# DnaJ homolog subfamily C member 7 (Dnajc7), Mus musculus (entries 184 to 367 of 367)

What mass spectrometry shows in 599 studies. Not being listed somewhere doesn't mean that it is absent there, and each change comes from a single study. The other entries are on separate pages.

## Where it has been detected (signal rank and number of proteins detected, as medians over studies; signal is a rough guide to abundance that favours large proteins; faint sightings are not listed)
peritoneal macrophages; rank 2400 of 6800 (1 study)
pancreas; rank 2500 of 7400 (2 studies, 2200 to 2800)
dentate gyrus granule cell layer; rank 1800 of 3700 (1 study)
CT26 cells; rank 1300 of 2100 (1 study)
Paneth cells (Mus musculus with Salmonella enterica); rank 2000 of 4600 (1 study)
ventral tegmental area; rank 1600 of 3200 (1 study)
glomeruli; rank 2900 of 9700 (1 study)
retina; rank 2000 of 4600 (8 studies, middle half 1600 to 2100)
bone marrow neutrophils; rank 1800 of 3800 (2 studies, 1600 to 2100)
brain; rank 2200 of 5800 (34 studies, middle half 1900 to 2500)
KPK cells; rank 1800 of 3700 (1 study)
AML12 cells; rank 1900 of 4100 (3 studies, 1800 to 1900)
hippocampus; rank 2100 of 4900 (28 studies, middle half 1700 to 2500)
cortex; rank 2200 of 5400 (2 studies, 1900 to 2500)
small intestine epithelium; rank 2000 of 4200 (2 studies, 1300 to 2600)
lung; rank 2400 of 6300 (14 studies, middle half 1900 to 3300)
bone marrow; rank 2700 of 7600 (2 studies, 2200 to 3100)
reticulocytes; rank 1500 of 2500 (1 study)
forearm bone; rank 2500 of 6400 (1 study)
blood basophils; rank 1900 of 3700 (1 study)
hypothalamus; rank 2400 of 6200 (6 studies, 1400 to 3200)
pancreatic islets; rank 2600 of 7200 (4 studies, 2400 to 2700)
femur; rank 2500 of 6200 (1 study)
hippocampal neurons; rank 2700 of 7300 (2 studies, 2600 to 2800)
brain endothelial cells; rank 2300 of 5500 (3 studies, 2100 to 3200)
sperm; rank 2100 of 4200 (1 study)
muscle-tendon junction; rank 1900 of 3400 (1 study)
cardiomyocytes; rank 2400 of 5800 (2 studies, 1400 to 3500)
podocytes; rank 2400 of 5500 (2 studies, 2100 to 2600)
ovary; rank 2700 of 6900 (2 studies, 2500 to 2900)
peritoneal mast cells; rank 2200 of 4700 (1 study)
quadriceps muscle; rank 2100 of 4200 (2 studies, 1600 to 2600)
intestinal epithelial cells; rank 2800 of 7300 (1 study)
peripheral nerve; rank 1800 of 2900 (1 study)
GT1-7 cells; rank 2000 of 3700 (1 study)
osteoclasts; rank 2000 of 3400 (1 study)
pelvis; rank 2600 of 6100 (1 study)
cerebellum; rank 2500 of 5700 (8 studies, middle half 2000 to 3000)
visceral adipose tissue; rank 3100 of 8700 (1 study)
striatum; rank 2500 of 5700 (7 studies, 1100 to 3600)
skeletal muscle; rank 2100 of 3700 (9 studies, middle half 1600 to 2500)
cortico-hippocampal neurons; rank 2100 of 3800 (1 study)
heart; rank 2300 of 4400 (12 studies, middle half 1700 to 2700)
left ventricle; rank 2400 of 4900 (3 studies, 2000 to 3300)
liver; rank 2500 of 5300 (63 studies, middle half 1800 to 2900)
lineage-negative bone marrow cells; rank 2200 of 4000 (1 study)
astrocytes; rank 2900 of 6800 (2 studies, 2400 to 3300)
C2C12 myotubes; rank 2100 of 3800 (3 studies, 2100 to 2200)
epididymal white adipose tissue; rank 2600 of 5500 (4 studies, 2000 to 3300)
KP-1 cells; rank 2100 of 3600 (1 study)
pericytes; rank 2500 of 5000 (1 study)
sciatic nerve; rank 2900 of 6400 (5 studies, 2000 to 3200)
lung neutrophils; rank 2300 of 4000 (2 studies, 2200 to 2300)
kidney glomerulus; rank 3400 of 8800 (1 study)
bone marrow-derived dendritic cells; rank 2000 of 3200 (1 study)
subcutaneous adipose tissue; rank 2800 of 6200 (2 studies, 2500 to 3100)
kidney; rank 2800 of 5800 (14 studies, middle half 2700 to 3200)
blood myeloid cells; rank 2800 of 6000 (1 study)
brown adipose tissue; rank 2500 of 4700 (7 studies, 430 to 2600)
right atrium; rank 2700 of 5500 (2 studies, 2600 to 2900)
calvarial osteoblasts; rank 2600 of 4800 (1 study)
muscle; rank 2200 of 3500 (2 studies, 2100 to 2300)
corpus callosum; rank 2700 of 5100 (2 studies, 2300 to 3000)
frontal cortex; rank 2800 of 5400 (2 studies, 2700 to 2900)
Hoxb8-derived neutrophils; rank 2400 of 3900 (1 study)
left atrium; rank 2800 of 5300 (2 studies, 2700 to 2800)
right ventricle; rank 2700 of 4900 (3 studies, 2400 to 3400)
synovial fluid cells; rank 2200 of 3100 (1 study)
spinal cord; rank 2200 of 3300 (3 studies)
adipose tissue; rank 3100 of 6500 (1 study)
liver endothelial cells; rank 2500 of 4100 (1 study)
stomach; rank 3500 of 7700 (3 studies, 2800 to 4000)
thoracic aorta; rank 3500 of 7900 (1 study)
subcutaneous white adipose tissue; rank 3100 of 6100 (3 studies, 2700 to 4200)
reprogrammed hepatocytes; rank 2500 of 3800 (1 study)
gonadal white adipocytes; rank 3500 of 7600 (1 study)
kidney tubules; rank 3200 of 6100 (2 studies, 3100 to 3300)
large intestine; rank 3600 of 7300 (1 study)
calvaria; rank 2800 of 4600 (1 study)
glomerular endothelial cells; rank 2700 of 4000 (1 study)
lung fibroblasts; rank 3600 of 7100 (1 study)
primary hepatocytes; rank 3100 of 4900 (2 studies, 2800 to 3400)
gonadal adipose tissue; rank 3500 of 6400 (1 study)
glomerulus; rank 3500 of 6300 (3 studies, 2300 to 4700)
liver-recruited macrophages; rank 3000 of 4600 (1 study)
aorta; rank 3100 of 4600 (2 studies, 2900 to 3200)

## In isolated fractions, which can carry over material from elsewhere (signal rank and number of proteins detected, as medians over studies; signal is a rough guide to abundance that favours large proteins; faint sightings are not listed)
stem cells, chromatin; rank 340 of 4300 (1 study)
embryonic stem cells, cytosol; rank 390 of 3300 (1 study)
retina photoreceptor segments, photoreceptor segments; rank 420 of 3000 (1 study)
early differentiated embryonic stem cells, chromatin; rank 510 of 4200 (1 study)
MH-S cells, extracellular vesicles; rank 520 of 4300 (1 study)
B16-F10 cells, extracellular vesicles; rank 340 of 1500 (1 study)
B16-F1 cells, extracellular vesicles; rank 350 of 1500 (1 study)
epiblast stem cells, chromatin; rank 630 of 4000 (1 study)
embryonic stem cells, chromatin; rank 630 of 3900 (4 studies, 540 to 1100)
hepatic stellate cells, membranes; rank 730 of 3900 (1 study)
hepatic stellate cells, cytosol; rank 670 of 3100 (1 study)
heart left ventricle, soluble fraction; rank 940 of 5500 (1 study)
mesothelial cells, cytosol; rank 870 of 4200 (1 study)
liver, post-nuclear supernatant; rank 840 of 3800 (1 study)
T-cell blasts, T-cell immunological synaptosomes; rank 800 of 3300 (1 study)
primary myoblasts, cytoplasm; rank 880 of 3800 (1 study)
T-cell blasts, exosomes; rank 830 of 3100 (1 study)
embryonic stem cells, nuclear extract; rank 790 of 2700 (1 study)
dermal microvascular endothelial cells, extracellular vesicles; rank 920 of 3300 (1 study)
embryonic stem cells, nucleus; rank 1300 of 5400 (2 studies, 810 to 1800)
bone marrow, cytoplasm; rank 1600 of 7300 (1 study)
small intestinal epithelial cells, cytosol; rank 1300 of 4900 (1 study)
C2C12 cells, cytoplasm; rank 1600 of 6900 (1 study)
bone marrow, membranes; rank 1800 of 8500 (1 study)
liver, cytoplasm; rank 1900 of 6600 (1 study)
hippocampus, cytosol; rank 2300 of 7800 (1 study)
cerebral cortex, cytosol; rank 2400 of 8200 (1 study)
brain microvessels, microvascular fragments; rank 2700 of 9100 (1 study)

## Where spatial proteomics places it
endoplasmic reticulum (UniProt gives cytoplasm and nucleus); cortical neurons
cytoplasm; liver

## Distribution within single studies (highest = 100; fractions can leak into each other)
brain 100, liver 90, kidney 56
thymus 100, spleen 53, lung 12
brain 100, liver 90, kidney 57
small intestine 100, spleen 58, brain 54, skeletal muscle 53, down to subcutaneous white adipose tissue 30
fractions of neural stem cells: whole 100, cytosol 72, nucleus 34
fractions of 4T1 cells: small extracellular vesicles 100, large extracellular vesicles 84, blebbisomes 79, 2800 g pellet 35, down to motile vesicles 26

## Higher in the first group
LPS + IL-4 stimulation vs naive [primary B cells from mouse lymph nodes, activated in culture]: 2.6x (n=3)
activated vs naive [primary B cells from mouse lymph nodes]: 1.7x (n=3)
LPS and IL-4 (24 h) vs naive [CD19+ B cells sorted from lymph nodes of adult C57BL/6 mice]: 1.7x (n=3)
anti-IgM (40 h) vs naive [B cells purified from lymph nodes of adult C57BL/6 mice]: 1.7x (n=3)
anti-IgM + anti-CD40 (40 h) vs naive [B cells purified from lymph nodes of adult C57BL/6 mice]: 1.6x (n=3)
24 h anti-CD3/CD28 activation vs resting, wild type [naive CD4 T cells sorted from lymph nodes of mice]: 2.6x (n=3)
NAE1 knockout vs wild type [activated CD8+ T cells from mice]: 1.8x (n=4)
DSS colitis day 38 vs healthy [decellularized extracellular matrix of colon from mice]: 3.1x (n=5)
day 3 vs day 0 of reprogramming, wild-type [mouse embryonic fibroblasts and early iPSC colonies during reprogramming with Yamanaka factors]: 1.8x (n=3)
day 3 vs day 0 of reprogramming, CYLD-deficient [mouse embryonic fibroblasts and early iPSC colonies during reprogramming with Yamanaka factors]: 1.9x (n=3)
ethanol vs untreated, in wild-type cells [mouse kidney medullary (KM) cells]: 2x (n=3)
24 h activation with anti-CD3/CD28 vs resting, young mice [naive CD4+ T cells purified from spleens of mice]: 1.7x (n=3)
valinomycin with oleic acid vs valinomycin alone [mouse NIH-3T3 fibroblasts]: 2.2x (n=3)
beta-cell Vps41 knockout vs floxed control [pancreatic islets of female mice]: 1.7x (n=3)
p300/CBP double knockout (day 5) vs wild type [tibialis anterior skeletal muscle of adult mice]: 1.4x (n=3)

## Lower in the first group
quizartinib (24 h) vs untreated [mouse Ba/F3 cells expressing FLT3-ITD with the insertion in the juxtamembrane domain]: 1.7x (n=4)
blastocyst vs full-grown oocyte [blastocysts from C57BL/6J female x PWK/PhJ male mice, cultured in vitro from 8-cell embryos vs full-grown oocytes of C57BL/6J female mice]: 1.6x (n=2)
4 weeks vs 1 week of age [brain of C57BL/6J mice]: 1.6x (n=9)
high-fat diet vs normal chow diet [interscapular brown adipose tissue of mice]: 1.6x (n=4)
wild-type C. rodentium-attached cells (6 dpi) vs uninfected [EpCAM+ colonic epithelial cells sorted from distal colon of C57BL/6 mice]: 1.5x (n=3)
CRM12 C. rodentium-attached cells (6 dpi) vs uninfected [EpCAM+ colonic epithelial cells sorted from distal colon of C57BL/6 mice]: 1.4x (n=3)
C. rodentium-attached vs non-attached cells, wild-type infection at 6 dpi [EpCAM+ colonic epithelial cells sorted from distal colon of C57BL/6 mice]: 1.5x (n=3)
C. rodentium-attached vs non-attached cells, CRM12 infection at 6 dpi [EpCAM+ colonic epithelial cells sorted from distal colon of C57BL/6 mice]: 1.4x (n=3)
CYLD-deficient vs wild-type, day 3 of reprogramming [mouse embryonic fibroblasts and early iPSC colonies during reprogramming with Yamanaka factors]: 1.6x (n=3)
96 h vs 0 h [mouse embryonic stem cell-derived gastruloids]: 1.5x (n=3)
120 h vs 0 h [mouse embryonic stem cell-derived gastruloids]: 1.6x (n=3)
day 4 neutrophils vs day 0 progenitors, control cells [neutrophils differentiated from mouse Hoxb8 cells for 4 days vs mouse Hoxb8 cell-derived progenitors, before differentiation]: 1.8x (n=3)
8F mini-oocytes (day 21) vs in vivo fully grown oocytes [oocyte-like cells (mini-oocytes) induced in culture from mouse embryonic stem cells vs fully grown oocytes collected from ovaries of mice]: 1.6x (n=3)
E15.5 vs E14 [neocortex lysate of CD-1 mice]: 1.7x (n=3)
P0 vs E17 [neocortex lysate of CD-1 mice]: 2.7x (n=3)
Ube2h conditional knockout (Vav1-Cre) vs wild type [sorted blood reticulocytes of mice]: 1.4x (n=3)

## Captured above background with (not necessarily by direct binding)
wild-type bait pull-down vs control pull-down [affinity pull-downs from cultured mouse cells]: 32x (n=3)
TUBA4A pull-down vs GFP alone [affinity pull-downs from cultured mouse cells]: 7.6x (n=8)
10 µM sterculic acid vs vehicle, no LPS [streptavidin pull-downs of biotin-tetrazine clicked proteins from mouse DC2.4 dendritic cells]: 2.2x (n=3)
10 µM sterculic acid vs vehicle, both after 100 ng/mL LPS for 24 h [streptavidin pull-downs of biotin-tetrazine clicked proteins from mouse DC2.4 dendritic cells]: 2.1x (n=3)
anti-GR pull-down vs IgG pull-down, in wild-type cells [anti-GR ChIP pull-downs from mouse embryonic fibroblasts]: quantified only in wild-type GR (n=3)
ATG7(2) pull-down vs empty vector pull-down [anti-FLAG pull-downs from Atg7 knockout mouse embryonic fibroblasts]: 5.3x (n=3)
FLAG-Eif4a2 PTC pull-down vs empty FLAG vector [anti-FLAG pull-downs from Eif4a2-knockout mouse embryonic stem cells]: 2.4x (n=3)
DPPA3-FLAG anti-FLAG pull-down vs control IgG [anti-FLAG pull-downs from formaldehyde-crosslinked doxycycline-inducible Dppa3-FLAG mouse embryonic stem cells]: 5.1x (n=3)
anti-ESRRB IP vs control antibody IP, asynchronous cells [control-antibody and anti-ESRRB chromatin immunoprecipitates from crosslinked mouse E14 embryonic stem cells]: 43x (n=3)
KLF5 antibody pull-down vs IgG control [anti-KLF5 and control IgG immunoprecipitations from mouse E14 embryonic stem cells]: quantified only in ESC KLF5 (n=3)
Homer1 intrabody-TurboID vs control TurboID [biotinylated proteins captured from hippocampal CA1 pyramidal neurons of mice]: 4.8x (n=4)
BirA*-ILK proximity labelling vs BirA* control [streptavidin pull-downs of biotinylated proteins from mouse im-PSC-C2 pancreatic fibroblasts]: 4.5x (n=3)
HA-FLAG-CCNF pull-down vs HA-FLAG-TBC1D7 pull-down [anti-HA pull-downs from mouse N2a cells stably expressing HA-FLAG-tagged proteins]: 7.6x (n=3)
Avi-PLEKHS1 pull-down vs untagged control pull-down, Pten wild type [streptavidin pull-downs from prostate of mice]: 2.7x (n=2)
Anxa1-Cre APEX2 pull-down vs Cre-negative control, Lrrk2 G2019S vehicle [streptavidin pull-downs of APEX2-biotinylated proteins from the substantia nigra pars compacta of adult mice with Anxa1-Cre-targeted dopamine neurons]: quantified only in G2019S vehicle (n=3)

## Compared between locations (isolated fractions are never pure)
MoVes vs small EVs [extracellular vesicles from mouse 4T1 breast cancer cells]: 3.4x lower (n=3)
MoVes vs large EVs [extracellular vesicles from mouse 4T1 breast cancer cells]: 3.7x lower (n=3)
brain capillary fraction vs whole brain lysate [Mus musculus]: 4.2x lower (n=4)
GFP-positive interneurons vs GFP-negative cells, both sham [Mus musculus]: 1.8x higher (n=6)
kidney vs brain [Mus musculus]: 1.8x lower (n=2)
kidney vs liver, ZT10 [Mus musculus nuclear extract]: 2x lower (n=3)
left atrium vs left ventricle [heart tissue of mice]: 1.8x lower (n=3)
nucleus vs whole cell input [mouse neural stem cells]: 3x lower (n=4)
nucleus vs cytosol [mouse neural stem cells]: 2.2x lower (n=4)
pDC vs cDC1 [Mus musculus]: 1.6x lower (n=4)
outer nuclear layer vs photoreceptor segments, in control mice [Mus musculus]: 3.8x lower (n=6)
exosomes vs parental cell lysate [Mus musculus T-cell blasts]: 1.8x lower (n=3)
tendon vs central muscle [soleus muscle of mice, dissected into parts]: 2.9x lower (n=4)
thymus vs spleen [Mus musculus]: 1.6x higher (n=3)

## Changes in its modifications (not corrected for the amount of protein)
S449 phosphorylation (Q9QYI3): etoposide (0.5 µM, 4 h) vs untreated [mouse embryonic stem cells grown in SILAC medium]: 1.7x lower (n=2)